PGAM2, Phosphoglycerate mutase, Macaca mulatta [G7MLE5]

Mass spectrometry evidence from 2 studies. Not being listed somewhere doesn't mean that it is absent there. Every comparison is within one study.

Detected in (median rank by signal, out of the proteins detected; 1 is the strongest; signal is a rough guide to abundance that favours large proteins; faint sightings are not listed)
skeletal muscle	rank 30 of 2000 (1 study)
seminal plasma	rank 49 of 1600 (1 study)
skin of back	rank 160 of 5300 (1 study)
facial skin	rank 280 of 3400 (1 study)
heart	rank 520 of 3300 (1 study)
carotid artery	rank 1700 of 4500 (1 study)
femoral vein	rank 1500 of 3300 (1 study)
thyroid gland	rank 2000 of 5000 (1 study)